# Sus scrofa RBM10 – RNA binding motif protein 10 [K7GNC8]

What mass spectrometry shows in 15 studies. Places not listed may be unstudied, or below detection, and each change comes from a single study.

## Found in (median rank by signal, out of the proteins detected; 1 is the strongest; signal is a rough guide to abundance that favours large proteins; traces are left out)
  peripheral blood mononuclear cells  rank 690 of 2800 (1 study)
  granulosa cells  rank 1100 of 3700 (2 studies, 610 to 1600)
  endometrium  rank 1500 of 5100 (1 study)
  pancreatic ductal organoids  rank 2100 of 8300 (1 study)
  pancreas  rank 2100 of 6500 (2 studies, 1900 to 2300)
  cerebral cortex  rank 2000 of 4600 (1 study)
  liver  rank 2700 of 5600 (1 study)
  cecum  rank 2200 of 3500 (1 study)
  lung  rank 2600 of 4600 (1 study)
  anterior pituitary cells  rank 3400 of 6400 (1 study)
  right atrium  rank 3200 of 5200 (1 study)
  left atrium  rank 3200 of 5200 (1 study)
  right ventricle  rank 3200 of 5000 (1 study)
  lung  rank 3600 of 6100 (1 study)
  left ventricle  rank 3300 of 5000 (1 study)
  longissimus dorsi muscle  rank 3500 of 5100 (1 study)